Rv1954A Uncharacterized protein Rv1954A, Mycobacterium tuberculosis

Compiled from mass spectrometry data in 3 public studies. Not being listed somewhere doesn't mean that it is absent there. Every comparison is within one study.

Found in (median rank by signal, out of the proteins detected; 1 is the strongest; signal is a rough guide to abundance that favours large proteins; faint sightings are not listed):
* cultured cells	#1300 of 1900 (1 study)

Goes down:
* Mycobacterium tuberculosis H37Ra cells grown in 7H9 medium with OADC; corramycin (0.125x MIC, 5 d) vs DMSO: 1.7x (n=4)
* cell lysate of Mycobacterium tuberculosis clinical isolate S169 cultures; acid stress pH 4.5 vs pH 6.5: quantified only in pH 6.5 (n=3)